Cell surface glycoprotein MUC18 isoform X1 (Mcam) in Mesocricetus auratus

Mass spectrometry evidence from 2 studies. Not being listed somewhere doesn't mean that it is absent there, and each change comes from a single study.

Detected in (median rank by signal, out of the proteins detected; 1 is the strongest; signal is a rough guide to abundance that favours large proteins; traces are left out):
• BHK-21 cells  no. 2400 of 7000 (1 study)
• inferior colliculus  no. 2400 of 5000 (1 study)

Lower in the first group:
• 4 °C cold exposure vs 37 °C, in hamster BHK-21 fibroblast cells: 1.5-fold (n=4)